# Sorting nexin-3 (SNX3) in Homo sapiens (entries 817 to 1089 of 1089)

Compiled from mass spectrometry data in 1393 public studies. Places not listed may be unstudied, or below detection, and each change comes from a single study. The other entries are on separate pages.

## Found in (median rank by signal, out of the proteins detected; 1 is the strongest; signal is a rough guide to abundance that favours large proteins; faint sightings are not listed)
- patient-derived tumoroids | rank 4300 of 6600 (1 study)
- D283 Med cells | rank 5300 of 9600 (1 study)
- cervical squamous cell carcinoma cells | rank 4400 of 6300 (1 study)

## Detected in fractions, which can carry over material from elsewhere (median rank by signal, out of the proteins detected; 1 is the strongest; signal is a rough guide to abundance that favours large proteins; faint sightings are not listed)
- ARPE-19 cells, early endosomes | rank 150 of 2600 (1 study)
- engineered vascular tissue, ECM-enriched extract (guanidine) | rank 290 of 7800 (1 study)
- foreskin fibroblasts, cytoplasm | rank 270 of 5900 (1 study)
- MDA-MB-231 cells, membranes | rank 250 of 4300 (1 study)
- frontal cortex, sarkosyl-insoluble fraction | rank 210 of 2100 (1 study)
- circulating angiogenic cells, culture medium | rank 160 of 1100 (1 study)
- fibroblasts, mitochondria-enriched membranes | rank 280 of 3100 (1 study)
- A549 cells, early endosomes (Homo sapiens with Influenza A virus) | rank 440 of 7400 (1 study)
- angular gyrus, sarkosyl-insoluble fraction | rank 480 of 7500 (1 study)
- ARPE-19 cells, late endosomes | rank 270 of 2400 (1 study)
- engineered vascular tissue, soluble extract | rank 580 of 8100 (1 study)
- A549 cells, late endosomes (Homo sapiens with Influenza A virus) | rank 560 of 7200 (1 study)
- MDA-MB-231 cells, nucleus | rank 460 of 4600 (1 study)
- MCF7 cells, cytosol | rank 200 of 810 (1 study)
- IMR-90 cells, soluble fraction | rank 600 of 7100 (1 study)
- iPSC-derived astrocytes, extracellular vesicles | rank 460 of 3600 (1 study)
- THP-1 macrophages, lipid droplets | rank 320 of 1600 (1 study)
- substantia nigra, neuromelanin granules | rank 340 of 1800 (1 study)
- iPSC-derived motor neurons, synaptosomes | rank 490 of 3300 (1 study)
- C-33 A cells, cytoplasm | rank 410 of 2300 (1 study)
- frontal cortex, extracellular matrix | rank 260 of 900 (1 study)
- ARPE-19 cells, extracellular vesicles | rank 360 of 1700 (1 study)
- vascular smooth muscle cells, extracellular vesicles | rank 560 of 3900 (1 study)
- iPSC-derived astrocytes, extracellular vesicles (Homo sapiens with JC polyomavirus) | rank 550 of 3600 (1 study)
- HEK293F cells, microsomes | rank 550 of 3500 (1 study)
- IMR-90 cells, insoluble fraction | rank 800 of 7300 (1 study)
- brain, sarkosyl-insoluble fraction | rank 490 of 2500 (1 study)
- brain white matter, myelin | rank 690 of 4600 (1 study)
- HEK293F cells, cytosol | rank 550 of 2900 (1 study)
- neutrophils, cytosol | rank 420 of 1500 (1 study)
- MCF7 cells, extracellular vesicles | rank 560 of 2600 (1 study)
- brain microvessels, microvessels | rank 450 of 1600 (1 study)
- KE-37 cells, centrosomes | rank 630 of 3000 (1 study)
- stomach, ultrafiltrate below 10 kDa | rank 480 of 1700 (1 study)
- K562 cells, lysosomal insoluble fraction | rank 700 of 3600 (1 study)
- pancreatic stellate cells, culture medium | rank 540 of 2100 (1 study)
- MDA-MB-231 cells, cytosol | rank 780 of 4200 (1 study)
- cerebral cortex, microvessels | rank 950 of 6100 (1 study)
- induced pluripotent stem cells, mitochondria-enriched membranes | rank 710 of 3300 (1 study)
- SK-N-BE(2)-C cells, plasma membrane | rank 860 of 4900 (1 study)
- aorta, whole extract | rank 550 of 2000 (1 study)
- THP-1 cells, culture medium | rank 560 of 2000 (1 study)
- PANC-1 cells, extracellular vesicles | rank 640 of 2500 (1 study)
- MIA PaCa-2 cells, membranes | rank 620 of 2300 (1 study)
- SH-SY5Y cells, plasma membrane | rank 880 of 4600 (1 study)
- BEAS-2B cells, cytoplasm | rank 810 of 3800 (1 study)
- umbilical vein endothelial cells, mitochondria (Homo sapiens with Acinetobacter baumannii) | rank 670 of 2600 (1 study)
- amniotic fluid, extracellular vesicles | rank 790 of 3400 (1 study)
- nasal epithelial cells, mucus | rank 860 of 4000 (1 study)
- K562 cells, mitochondria insoluble fraction | rank 730 of 2700 (1 study)
- fetal cortex cerebroids, soluble ECM fraction | rank 750 of 2800 (1 study)
- HEK293 cells, mitochondria | rank 1200 of 7000 (2 studies, 870 to 1500)
- NB-EBC1 cells, plasma membrane | rank 1000 of 5000 (1 study)
- fibroblasts, organelles | rank 1200 of 6700 (1 study)
- bronchial epithelial cells, mucus | rank 930 of 4000 (1 study)
- fibroblasts, organelles (Homo sapiens with Murine respirovirus) | rank 1200 of 6700 (1 study)
- HEK293F cells, cytoplasm | rank 1100 of 5700 (1 study)
- NBL-S cells, plasma membrane | rank 1100 of 4800 (1 study)
- naive pluripotent stem cells, chromatin | rank 1200 of 5600 (1 study)
- kidney organoids, extracellular matrix | rank 970 of 3500 (1 study)
- 16HBE14o- cells, microvesicles | rank 1000 of 3800 (1 study)
- U2OS cells, mitochondria-enriched membranes | rank 1000 of 3900 (1 study)
- angular gyrus, Sarkosyl-soluble fraction | rank 1100 of 4000 (1 study)
- Kelly cells, plasma membrane | rank 970 of 3400 (1 study)
- H1299 cells, nuclear inclusions | rank 980 of 3300 (1 study)
- neuroblastoma xenograft, plasma membrane | rank 1200 of 4300 (1 study)
- K562 cells, lysosomes | rank 1100 of 3700 (1 study)
- Jurkat cells, extracellular vesicles | rank 1200 of 4600 (1 study)
- cerebral cortex, synaptoneurosomes | rank 1300 of 5400 (1 study)
- spinal cord, synaptoneurosomes | rank 1500 of 5500 (1 study)
- fibroblasts, cytosol (Homo sapiens with Murine respirovirus) | rank 1700 of 5900 (1 study)
- fibroblasts, cytosol | rank 1700 of 6100 (1 study)
- HEK293T cells, microsomes | rank 1800 of 6400 (1 study)

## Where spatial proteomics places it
- cytosol | NCI-H2009 cells, SGBS adipocytes, SGBS preadipocytes, THP-1 cells
- dense cytosol | MRC-5 cells, fibroblasts
- cytoplasm | MRC-5 cells, fibroblasts
- cytosol, including cytoskeleton | HCC827 cells, MCF7 cells, NCI-H322 cells, U251 cells

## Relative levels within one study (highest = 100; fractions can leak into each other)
- haematopoietic and lymphoid cancer cell lines 100, kidney cancer cell lines 76, skin cancer cell lines 74, pleura cancer cell lines 72, down to biliary tract cancer cell lines 32
- BT-20 cells 100, MDA-MB-157 cells 71, HCC1419 cells 68, MCF7 cells 61, down to HCC38 cells 49
- cortical neurons 100, neural progenitor cells 93, induced pluripotent stem cells 35
- foreskin fibroblasts 100, embryoid bodies 47, induced pluripotent stem cells 38
- HT-29 cells 100, RKO cells 96, induced pluripotent stem cells 57
- foreskin fibroblasts 100, embryoid bodies 51, embryonic stem cells 49
- foreskin fibroblasts 100, embryoid bodies 85, embryonic stem cells 57
- ECRF24 cells 100, Caki-1 cells 88, ACHN cells 69, A-498 cells 64, down to Caki-2 cells 50
- THP-1 cells 100, UT-7 cells 83, PL-21 cells 70, Mono-Mac-6 cells 70, down to SD-1 cells 25
- SK-MEL-3 cells 100, RPMI-7951 cells 77, G-361 cells 64, SK-MEL-1 cells 49, down to A375 cells 37
- COR-L24 cells 100, TT cells 55, SU.86.86 cells 49, KYSE-270 cells 43
- foreskin fibroblasts 100, 2102Ep cells 45, embryonic stem cells 27
- HUVEC 100, iPSC-derived endothelial cells 50, induced pluripotent stem cells 15
- vertebra 100, pelvis 71, skull 45
- SNU-387 cells 100, HLE cells 57, PLC/PRF/5 cells 44, HLF cells 42, down to HepG2 cells 23
- AsPC-1 cells 100, PANC-1 cells 80, SW1990 cells 62, MIA PaCa-2 cells 50, down to Panc 10.05 cells 12
- SNU-387 cells 100, HLE cells 58, PH5CH-LTm cells 48, PLC/PRF/5 cells 45, down to HepG2 cells 23
- GIN31 cells membranes 100, GIN28 cells membranes 75, GIN8 cells membranes 73, astrocytes membranes 47
- PANC-1 cells 100, PANC-1 and stellate cell co-culture 67, pancreatic stellate cells 11
- SK-OV-3 cells 100, ES-2 cells 55, JHOC-5 cells 52, KURAMOCHI cells 44, down to A2780 cells 22
- bone marrow reticulocytes 100, reticulocytes 23
- fractions of neural stem cells: whole 100, cytosol 97, nucleus 33
- BT-549 cells 100, MDA-MB-231 cells 63, MCF10A cells 48
- fractions of HEK293T cells: microsomes 100, whole 99, REEP5-positive ER membrane vesicles 49
- fractions of HEK293T cells: microsomes 100, whole 100, SEC61b-positive ER membrane vesicles 52
- fractions of MDA-MB-231 cells: small extracellular vesicles 100, blebbisomes 79, motile vesicles 43, large extracellular vesicles 33

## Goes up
- doxycycline-induced EWSR1-FLI1 knockdown vs untreated [human A673 Ewing sarcoma cells with doxycycline-inducible EWSR1-FLI1 shRNA]: 1.5x (n=3)
- bone marrow (immature) reticulocytes vs circulating reticulocytes [human bone marrow reticulocytes vs human circulating reticulocytes isolated from peripheral blood]: 3x (n=4)
- BT-549 triple-negative breast cancer cells vs non-tumorigenic MCF-10A cells [human BT-549 breast cancer cells vs human MCF-10A breast epithelial cells]: 2.1x (n=9)
- SARS-CoV-2 infection (24 h) vs mock [human Calu-3 cells]: 1.4x (n=3)
- hESC-macrophage engraftment vs no macrophages, day 3 [engineered cardiac microtissues from human embryonic stem cell-derived cardiomyocytes and fibroblasts]: 1.9x (n=7)
- day 120 vs day 0 of differentiation [human cerebral organoids derived from stem cells]: 1.4x (n=4)
- cortical organoids (BrainPhys medium) vs undifferentiated iPSCs [10-week cortical organoids differentiated from human induced pluripotent stem cells vs human induced pluripotent stem cells (UCLiOO017-A-1 line)]: 1.9x (n=3)
- 90 days of differentiation vs undifferentiated stem cells [human neocortex-derived neuroepithelial stem cell cultures]: 1.5x (n=3)
- 120 days of differentiation vs undifferentiated stem cells [human neocortex-derived neuroepithelial stem cell cultures]: 1.8x (n=2)
- embryoid body differentiation vs undifferentiated stem cells [embryoid bodies differentiated from human HS980 embryonic stem cells vs human HS980 embryonic stem cells]: 1.5x (n=3)
- heat shock vs control [crude chromatin fraction of human HEK293 cells]: 7.8x (n=3)
- heat shock followed by recovery vs control [crude chromatin fraction of human HEK293 cells]: 5.3x (n=3)
- TSPAN3 overexpression vs CD63 overexpression [extracellular vesicles from human HEK-293T cells]: 2x (n=3)
- day 12 of HC3X differentiation vs day 0 undifferentiated [human induced pluripotent stem cells undergoing hepatogenic differentiation]: 1.7x (n=4)
- 25 µM mitragynine (24 h) vs DMSO vehicle [human HT-29 colorectal adenocarcinoma cells]: 1.6x (n=5)
- 50 µM mitragynine (24 h) vs DMSO vehicle [human HT-29 colorectal adenocarcinoma cells]: 2.9x (n=5)
- day 7 vs day 0 of differentiation [human imBMEP-A immortalized bone marrow erythroid progenitor cells]: 1.6x (n=8)
- induced hepatocytes vs iPSCs, both control [induced hepatocytes differentiated from human iPSCs in culture vs human induced pluripotent stem cells]: 2x (n=5)
- day 40 neurons vs undifferentiated iPSCs [human iPSC-derived NGN2-induced glial-free excitatory neurons (igNeurons) differentiated from iPSCs]: 1.6x (n=3)
- day 14 of neuronal induction vs undifferentiated iPSCs [human iPSC-derived cells carrying doxycycline-inducible NGN2, cultured feeder-free]: 1.7x (n=3)
- day 60 vs day 5 of maturation, wild type [human iPSC-derived cardiomyocytes]: 1.8x (n=3)
- iPSC-derived endothelial cells (day 21) vs undifferentiated iPSCs [human iPSC-derived endothelial cells vs human induced pluripotent stem cells]: 3.5x (n=3)
- day 14 of neuronal differentiation vs undifferentiated iPSCs [human KOLF2.1J iPSCs differentiated into neurons in culture]: 1.6x (n=5)
- day 28 of neuronal differentiation vs undifferentiated iPSCs [human KOLF2.1J iPSCs differentiated into neurons in culture]: 1.6x (n=5)
- day 3 vs day 0 of doxycycline-induced NGN3 differentiation [human NGN3-inducible iPSC-derived neurons (NGN3m line) differentiated in culture]: 1.8x (n=3)
- day 13 of differentiation vs day 0 iPSCs [human Ff-I01 iPSCs differentiated into hepatocyte-like cells in 2D culture]: 1.4x (n=3)
- day 17 of differentiation vs day 0 iPSCs [human Ff-I01 iPSCs differentiated into hepatocyte-like cells in 2D culture]: 2.6x (n=2)
- day 21 of differentiation vs day 0 iPSCs [human Ff-I01 iPSCs differentiated into hepatocyte-like cells in 2D culture]: 3.2x (n=3)
- basal-out suspension culture vs Matrigel culture, both in differentiation medium for 6 days [human jejunal enteroids derived from adult stem cells]: 3.1x (n=4)
- apical-out suspension culture vs Matrigel culture, both in differentiation medium for 6 days [human jejunal enteroids derived from adult stem cells]: 3.2x (n=4)
- erdafitinib-resistant vs parental [human JMSU1 bladder cancer cells]: 1.6x (n=3)
- MYLIP knockdown vs non-targeting control [lysosomes isolated by Lyso-IP from human K562 CRISPRi cells (total lysosomal extract)]: 1.4x (n=3)
- ATP6V1E1 knockdown vs non-targeting control [lysosomes isolated by Lyso-IP from human K562 CRISPRi cells (total lysosomal extract)]: 1.4x (n=3)
- CL1-5 cell line vs CL1-0 cell line [membrane proteins from human lung adenocarcinoma cell lines]: quantified only in CL1-5 (n=3)
- M1 macrophages vs monocytes [monocyte-derived myeloid cells from healthy human blood donors vs monocytes from healthy human blood donors]: 2.3x (n=3)
- M2 macrophages vs monocytes [monocyte-derived myeloid cells from healthy human blood donors vs monocytes from healthy human blood donors]: 3.2x (n=3)
- TGF-β1 (10 days) vs untreated [human MCF10A cells]: 1.4x (n=2)
- palbociclib (7 days) vs DMSO, in serum-containing medium [human MDA-MB-231 breast cancer cells]: 1.4x (n=2)
- palbociclib (7 days) vs DMSO [serum-free culture medium of human MDA-MB-231 breast cancer cells]: 1.8x (n=3)
- radioresistant vs parental (radiosensitive) [human MDA-MB-231 triple-negative breast cancer cells]: 2x (n=3)
- formalin-fixed paraffin-embedded vs fresh frozen preservation [WHO grade I meningioma tumour tissue from patients]: 1.9x (n=8)
- PMA (96 h) vs untreated [human MO3.13 oligodendroglial cell line]: 1.5x (n=3)
- IGF1 supplementation vs none, day 10 of differentiation [primary human myotubes differentiated in culture from skeletal muscle myoblasts in serum-free medium]: 1.5x (n=4)
- neural progenitor cells vs pluripotent stem cells [neural progenitor cells differentiated from human induced pluripotent stem cells vs human induced pluripotent stem cells]: 2.4x (n=6)
- day 21 neural stem cells vs day 0 iPSCs [3D neural stem cell spheroids derived from human SBAD2 iPSCs by neural induction vs human SBAD2 induced pluripotent stem cells]: 1.6x (n=5)
- pancreatoblastoma vs normal [formalin-fixed paraffin-embedded pancreas tissue from people]: 1.7x (n=9)
- pancreatic ductal adenocarcinoma vs normal [formalin-fixed paraffin-embedded pancreas tissue from people]: 1.9x (n=9)
- day 8 vs day 0 of neuronal induction, 2D culture [human ReNcell neural stem cells differentiated into neurons]: 1.5x (n=2)
- day 18 vs day 0 of neuronal induction, 2D culture [human ReNcell neural stem cells differentiated into neurons]: 1.9x (n=2)
- VZV infection (22 h) vs uninfected [human SK-N-BE2 neuroblastoma cells]: 1.6x (n=4)
- periprosthetic joint infection vs non-infectious arthroplasty failure [sonicate fluid from arthroplasty components removed at revision surgery from people]: 1.6x (n=24)

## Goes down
- term vs second trimester gestation [extracellular vesicles isolated from human amniotic fluid]: 1.6x (n=6)
- EBV infection (2 days) vs uninfected [primary B cells isolated from human peripheral blood and cultured]: 1.6x (n=3)
- EBV infection (4 days) vs uninfected [primary B cells isolated from human peripheral blood and cultured]: 1.8x (n=3)
- EBV infection (7 days) vs uninfected [primary B cells isolated from human peripheral blood and cultured]: 1.8x (n=3)
- EBV infection (14 days) vs uninfected [primary B cells isolated from human peripheral blood and cultured]: 2.2x (n=3)
- EBV infection (28 days) vs uninfected [primary B cells isolated from human peripheral blood and cultured]: 2.4x (n=3)
- adipogenic differentiation (14 days) vs undifferentiated [human bone marrow-derived mesenchymal stromal cells expanded in culture]: 3x (n=5)
- c9+FTLD-TDP vs healthy control [brain tissue from human donors]: 2x (n=10)
- 3D culture vs 2D culture [human C3A hepatocellular carcinoma cells]: 1.6x (n=3)
- cerebral amyloid angiopathy vs non-demented controls (Braak 0-3) [frontal cortex tissue homogenates from human donors]: 1.7x (n=5)
- chronic heat stress 39 °C for 1 day vs 37 °C, Hsp90β knockout [human HEK293T cells]: 1.5x (n=3)
- TSPAN2 overexpression vs CD63 overexpression [extracellular vesicles from human HEK-293T cells]: 10x (n=3)
- Torin2 (24 h) vs DMSO [human HMC3 microglial cells]: 1.7x (n=3)
- RSL3 vs vehicle (DMSO) [human HT-1080 fibrosarcoma cells]: 1.5x (n=3)
- iPSC 201B7 vs parental dermal fibroblasts [human induced pluripotent stem cells 201B7 vs human dermal fibroblasts HDF1388 in culture]: 4.1x (n=3)
- aneurysm tissue without thrombus vs control aorta [infrarenal abdominal aorta tissue from human adults]: 1.5x (n=5)
- IFNγ plus LPS (48 h) vs untreated [macrophages differentiated from human induced pluripotent stem cells]: 1.6x (n=3)
- IFNγ plus LPS vs IL-4 (48 h) [macrophages differentiated from human induced pluripotent stem cells]: 1.6x (n=3)
- chronic BRAF-inhibitor resistant vs parental, both DMSO-treated [human K029A melanoma cells]: 1.4x (n=3)
- co-culture with neural progenitor cells vs spheroids alone [human MCF-7 breast cancer cells FACS-sorted from 3D spheroids]: 1.5x (n=4)
- STARD7 shRNA knockdown vs control shRNA [human MCF7 breast cancer cells]: 1.5x (n=3)
- Melbourne Medium vs conventional DMEM, both in 2D culture [human MDA-MB-231 breast cancer cells]: 1.5x (n=4)
- 100 nM crenolanib vs DMSO control [extracellular vesicles secreted by human MOLM-14 acute myeloid leukemia cells]: 1.8x (n=3)
- 10 nM crenolanib plus 50 nM HPI-1 vs DMSO control [extracellular vesicles secreted by human MOLM-14 acute myeloid leukemia cells]: 1.6x (n=3)
- M1 polarization (LPS + IFN-gamma) vs M2 polarization (IL-4 + IL-13) [in vitro polarized macrophages derived from blood monocytes of healthy donors]: 2.1x (n=3)
- TGF-beta (24 h) vs unstimulated [human NCI-H1975 lung carcinoma cells]: quantified only in H1975 unstimulated (n=3)
- KSFM vs MEM culture medium in RWPE-1 cells [human RWPE-1 benign prostate epithelial cells]: 1.6x (n=3)
- 10 µM TBBPA vs DMSO (8 days) [in vitro differentiated human SGBS adipocytes]: 2.1x (n=4)
- retinoic acid in 10% FBS for 6 days vs undifferentiated [human SH-SY5Y neuroblastoma cells]: 1.7x (n=3)
- retinoic acid then retinoic acid plus TPA in 10% FBS for 6 days vs undifferentiated [human SH-SY5Y neuroblastoma cells]: 1.7x (n=3)
- 2 days after wounding vs 1 day after wounding [full-thickness skin biopsies from leg wounds of healthy older adults]: 1.3x (n=14)
- leiomyosarcoma vs undifferentiated pleomorphic sarcoma [formalin-fixed paraffin-embedded soft tissue sarcoma tumours from patients]: 1.6x (n=10)
- synovial sarcoma vs undifferentiated pleomorphic sarcoma [formalin-fixed paraffin-embedded soft tissue sarcoma tumours from patients]: 1.8x (n=8)
- ELX/TEZ/IVA treatment vs baseline before treatment [sputum of people with cystic fibrosis]: 1.6x (n=23)
- SW620 vs SW480 cells [human SW620 colorectal adenocarcinoma cells vs human SW480 colorectal adenocarcinoma cells]: 1.3x (n=3)
- chronic vs acute stimulation at day 6 [in vitro stimulated primary human T cells]: 2x (n=3)
- chronic vs acute stimulation at day 8 [in vitro stimulated primary human T cells]: 2.4x (n=3)
- LPS (100 ng/ml, 24 h) vs untreated [human THP-1 monocytic cells]: 1.5x (n=3)
- TNF plus cycloheximide (24 h) vs before treatment [culture supernatant of human THP-1 cells]: 2.3x (n=4)
- MVA infection (12 h) vs mock-infected (12 h) [PMA-differentiated human THP-1 macrophages]: 1.3x (n=2)
- MVA infection with cytosine arabinoside (12 h) vs mock-infected (12 h) [PMA-differentiated human THP-1 macrophages]: 1.4x (n=2)
- CPSF6 knockdown vs non-silencing control, both at 39 °C [human U-2 OS osteosarcoma cells]: 1.6x (n=4)
- TNF plus Smac mimetic plus IDN-6556 (3 h) vs untreated [culture supernatant of human U937 cells]: 3.5x (n=4)

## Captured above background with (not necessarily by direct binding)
- CAR-BirA BioID vs control construct [streptavidin pull-downs from human 16HBE bronchial epithelial cells]: 140x (n=4)
- HA-SARS-CoV-2 ORF3 pull-down vs control pull-down [anti-HA pull-downs from human A549 cells expressing HA-tagged viral proteins]: 5.1x (n=4)
- CD9-TurboID vs cytosolic TurboID, 30 min biotin [streptavidin pull-downs of biotinylated proteins from CD9-knockout human A549 lung epithelial cells]: 3x (n=3)
- CD9-TurboID vs cytosolic TurboID, 60 min biotin [streptavidin pull-downs of biotinylated proteins from CD9-knockout human A549 lung epithelial cells]: 5x (n=3)
- CD9-TurboID vs cytosolic TurboID, 240 min biotin [streptavidin pull-downs of biotinylated proteins from CD9-knockout human A549 lung epithelial cells]: 4.4x (n=3)
- extracellular vesicles vs conditioned medium [extracellular vesicles from primary human adipose-derived stem/stromal cells cultured in serum-free medium vs conditioned medium of primary human adipose-derived stem/stromal cells cultured in serum-free medium]: quantified only in ASC vesicles (n=3)
- CLN3-HA pull-down under starvation vs control pull-down [anti-HA immunoprecipitates from human ARPE19 cells with doxycycline-inducible CLN3-HA]: 6.3x (n=3)
- 3xFLAG-AMBRA1 pull-down vs 3xFLAG alone, both with pevonedistat [anti-FLAG pull-downs from human BT-12 atypical teratoid rhabdoid tumor cells]: 2x (n=5)
- Kir2.1 Δ314-315 mutant BioID vs transmembrane control BioID [BirA*-FLAG bait BioID streptavidin pull-downs from human Flp-In T-REx 293 cells]: 8.6x (n=3)
- DOR-APEX2 pull-down vs cytoplasmic GFP-APEX2 pull-down, both with non-targeting siRNA [streptavidin pull-downs of APEX2-biotinylated proteins from human HEK293 Flp-In cells]: 16x (n=3)
- TurboID-TMEM192 vs cytosolic TurboID-NES, both after starvation and replenishment [streptavidin pull-downs of biotinylated proteins from human Flp-In T-REx 293 cells expressing TurboID fusions]: 280x (n=3)
- anti-CCT3 IP vs mock IgG IP, nuclear fraction [pull-downs from the nuclear fraction of DSP-crosslinked human HEK293-F cells]: quantified only in nucleus CCT3 (n=4)
- TMEM192-3xHA vs TMEM192-2xFLAG IP, in parental cells [lysosome immunoprecipitations from human 293T cells expressing tagged TMEM192]: quantified only in PAR HA LysoIP (n=4)
- miniTurbo-CSNK1G1 (30 min biotin) vs miniTurbo-V5 alone (60 min biotin) [streptavidin pull-downs from human HEK293T cells]: quantified only in CK1γ1 bait (n=3)
- APEX2-HspB2 with equimolar HspB3 vs APEX2-NLS control [streptavidin pull-downs of biotinylated proteins from human HEK293T cells]: 2.9x (n=2)
- endosome APEX2 (2xFYVE) vs cytosolic APEX2 (NES) [streptavidin pull-downs of APEX2-biotinylated proteins from human HEK293T cells]: 19x (n=3)
- lysosomal APEX2 (LAMP1) vs cytosolic APEX2 (NES) [streptavidin pull-downs of APEX2-biotinylated proteins from human HEK293T cells]: 3x (n=3)
- late endosome/lysosome APEX2 (LAMTOR1) vs cytosolic APEX2 (NES) [streptavidin pull-downs of APEX2-biotinylated proteins from human HEK293T cells]: 8.4x (n=3)
- Flag-p62 pull-down vs empty vector pull-down [anti-Flag pull-downs from human HEK293T cells]: 19x (n=3)
- His-VHHp62 pull-down vs beads without VHHp62 [anti-His magnetic bead pull-downs from lysates of human Huh7 cells]: 3.7x (n=3)
- probe-labelled vs no-probe control, in tumor tissue [lung tumor tissue of non-small cell lung cancer patients]: quantified only in Tumor probe (n=10)
- Flag-UBL3 pull-down vs Flag empty vector [anti-FLAG pull-downs from human MDA-MB-231 cells]: 8.7x (n=3)
- Flag-UBL3 pull-down vs Flag-UBL3 C113/114A mutant pull-down [anti-FLAG pull-downs from human MDA-MB-231 cells]: 17x (n=3)
- galectin-9 IP vs isotype IgG IP [anti-galectin-9 immunoprecipitates from human monocyte-derived dendritic cells vs anti-IgG isotype control immunoprecipitates from human monocyte-derived dendritic cells]: quantified only in Gal9 IP (n=3)
- MFN2 pull-down vs IgG control pull-down, in wild-type cells [anti-MFN2 immunoprecipitations from human MShef11 embryonic stem cells vs anti-IgG control immunoprecipitations from human MShef11 embryonic stem cells]: 2.2x (n=3)
- surface-biotinylated capture vs control capture, hypoxia [streptavidin pull-downs from patient-derived glioblastoma culture U3017MG]: quantified only in Surface hypoxia (n=3)
- endocytosed biotinylated capture vs control capture, hypoxia [streptavidin pull-downs from patient-derived glioblastoma culture U3017MG]: quantified only in Endocytosed hypoxia (n=3)
- TurboID-Δ133p53α pull-down vs TurboID alone [streptavidin pull-downs from human U2OS Flp-In T-REx cells expressing TurboID fusions, induced with tetracycline for 24 h]: quantified only in Δ133p53α (n=3)
- TurboID-Δ40p53α pull-down vs TurboID alone [streptavidin pull-downs from human U2OS Flp-In T-REx cells expressing TurboID fusions, induced with tetracycline for 24 h]: quantified only in Δ40p53α (n=3)
- APEX2-LC3B pull-down vs APEX2 alone [streptavidin pull-downs from VPS37A knockout human U-2 OS cells expressing FLAG-APEX2, starved for 90 min]: quantified only in APEX2-LC3B (n=3)

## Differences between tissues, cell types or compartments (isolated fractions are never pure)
- embryonal carcinoma cells vs foreskin fibroblasts [Homo sapiens]: 2.1x lower (n=3)
- anion exchange late peak vs protein extract [guanidine-HCl extracts of thoracic aortic aneurysm tissue from patients]: 20x lower (n=4)
- heparin cation exchange peak vs protein extract [guanidine-HCl extracts of thoracic aortic aneurysm tissue from patients]: 22x lower (n=4)
- density fraction 4 (endo-lysosomal-enriched EVs) vs fraction 1 (plasma membrane-enriched EVs) [extracellular vesicles isolated by density gradient from postmortem brain tissue of individuals with Alzheimer's disease]: 3.1x higher (n=8)
- density fraction 8 vs fraction 1 [extracellular vesicles isolated by density gradient from postmortem brain tissue of individuals with Alzheimer's disease]: 4.6x higher (n=5)
- immune-enriched vs tumor-enriched cellular neighborhood [archival FFPE triple-negative breast cancer tissue, laser-microdissected cellular neighborhoods]: 1.7x higher (n=4)
- nucleus vs cytosol, resting cells [Homo sapiens CD4+ T cells]: 2x lower (n=3)
- membrane/organelle fraction vs cytosol, resting cells [Homo sapiens CD4+ T cells]: 1.6x lower (n=3)
- CD8+ T cells vs B cells [Homo sapiens]: 6.4x lower (n=4)
- isolated cerebral vessels vs bulk cortical tissue [cortical brain tissue of healthy adult humans]: 2.1x lower (n=4)
- nucleus vs cytoplasm in mock-infected cells [Homo sapiens cultured cells]: 8.5x lower (n=4)
- cultured fibroblasts vs cultured keratinocytes [Homo sapiens]: 3.1x higher (n=5)
- embryonic stem cells vs foreskin fibroblasts [Homo sapiens]: 3.5x lower (n=3)
- fibroblasts vs iPSCs [Homo sapiens]: 2.6x higher (n=3)
- foreskin fibroblasts vs H9 embryonic stem cells [Homo sapiens]: 2x higher (n=3)
- foreskin fibroblasts vs HS980 embryonic stem cells [Homo sapiens]: 1.7x higher (n=3)
- nuclear vs cytoplasmic fraction, mock-infected [Homo sapiens foreskin fibroblasts]: 8.6x lower (n=3)
- nuclear fraction vs cytoplasmic fraction [Homo sapiens HEK293F cells]: 2.2x lower (n=4)
- hepatic stellate cells vs hepatocytes [Homo sapiens]: 2.6x higher (n=3)
- HepG2 cells vs PH5CH hepatocytes [Homo sapiens]: 1.7x lower (n=3)
- HT-29 cells vs iPSCs [Homo sapiens]: 1.7x higher (n=3)
- HUVECs vs iPSCs [Homo sapiens]: 6.5x higher (n=3)
- hiPS cells vs HEK293 cells, both carrying inducible KRAB-dCas9 [Homo sapiens]: 2.2x lower (n=3)
- 100,000 g pellet vs 10,000 g pellet [extracellular vesicles from conditioned medium of human Jurkat cells]: 1.9x lower (n=3)
- KURAMOCHI vs NIHOVCAR3 cells [Homo sapiens]: 1.6x higher (n=6)
- KURAMOCHI vs CAOV3 cells [Homo sapiens]: 1.9x higher (n=6)
- liver sinusoidal endothelial cells vs hepatocytes [Homo sapiens]: 2.6x higher (n=3)
- MoVes vs small EVs [extracellular vesicles from human MDA-MB-231 breast cancer cells]: 2.2x lower (n=3)
- nucleus vs whole cell input [human neural stem cells]: 3x lower (n=4)
- nucleus vs cytosol [human neural stem cells]: 3x lower (n=4)
- stroma vs tumor epithelium [Homo sapiens]: 1.9x higher (n=15)
- RKO cells vs iPSCs [Homo sapiens]: 1.7x higher (n=3)
- SCC-25 cells vs HSC-6 cells [Homo sapiens]: 2.1x higher (n=3)
- skull vs vertebra [Homo sapiens]: 1.9x lower (n=15)
- extruded nanovesicles vs whole cell lysate [Homo sapiens trophectoderm stem cells]: 4.1x lower (n=5)

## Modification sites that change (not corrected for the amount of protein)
- S72 phosphorylation (O60493): 30 min anti-IgM stimulation vs unstimulated, both with DMSO solvent [human BL-2 Burkitt lymphoma cells]: 1.5x higher (n=2)
- S72 phosphorylation (O60493): CRP-XL (10 µg/ml, 5 min) vs resting [washed blood platelets from healthy adult volunteers]: 1.8x higher (n=5)
- S72 phosphorylation (O60493): vvDD-IL2 vaccinia virus infection vs mock [human PANC-1 pancreatic carcinoma cells]: 1.3x lower (n=4)
- S72 phosphorylation (O60493): USP7 inhibitor (4 h) vs untreated [human retinal pigment epithelial cells]: 1.7x higher (n=2)
- S72 phosphorylation (O60493): 2 µM rosiglitazone vs solvent control [differentiated human SGBS adipocytes at day 12]: 23x higher (n=4)
- S72 phosphorylation (O60493): differentiated adipocytes (solvent) vs preadipocytes [differentiated human SGBS adipocytes at day 12 vs human SGBS preadipocytes]: 19x lower (n=4)
- S72 phosphorylation (O60493): LB-100 (4 µM, 12 h) vs untreated [human SW-480 colorectal adenocarcinoma cells]: 5.1x higher (n=4)
- Y71 phosphorylation (O60493): CRP-XL (10 µg/ml, 5 min) vs resting [washed blood platelets from healthy adult volunteers]: 1.3x higher (n=5)